# PARK7 (DJ-1/PfpI domain-containing protein), Felis catus

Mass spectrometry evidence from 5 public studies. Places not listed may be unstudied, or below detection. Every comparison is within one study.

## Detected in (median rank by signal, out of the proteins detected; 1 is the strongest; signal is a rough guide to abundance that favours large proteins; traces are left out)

oocytes: rank 75 of 3200 (1 study)
skeletal muscle: rank 77 of 2100 (1 study)
brain: rank 140 of 1300 (1 study)
renal cortex: rank 290 of 2600 (1 study)
heart: rank 180 of 530 (1 study)
renal medulla: rank 440 of 2400 (1 study)
connective tissue: rank 560 of 1800 (1 study)